CCT5 – T-complex protein 1 subunit epsilon in Equus caballus

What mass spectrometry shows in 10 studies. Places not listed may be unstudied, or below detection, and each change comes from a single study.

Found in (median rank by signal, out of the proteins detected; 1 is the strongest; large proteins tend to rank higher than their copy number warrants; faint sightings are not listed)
myofibroblasts: rank 200 of 3200 (1 study)
yolk sac fluid: rank 110 of 660 (1 study)
seminal plasma: rank 110 of 550 (1 study)
right ventricle: rank 340 of 4600 (1 study)
dental pulp: rank 200 of 880 (1 study)
endometrium: rank 300 of 2000 (1 study)
right atrium: rank 540 of 3900 (2 studies, 300 to 780)
left atrium: rank 500 of 3100 (3 studies, 300 to 740)
left ventricle: rank 630 of 3600 (2 studies, 390 to 860)
uterine fluid: rank 250 of 360 (1 study)
articular cartilage: rank 990 of 3000 (1 study)
superficial digital flexor tendon: rank 1500 of 4600 (1 study)
common digital extensor tendon: rank 1400 of 3800 (1 study)
deep digital flexor tendon: rank 1500 of 3900 (1 study)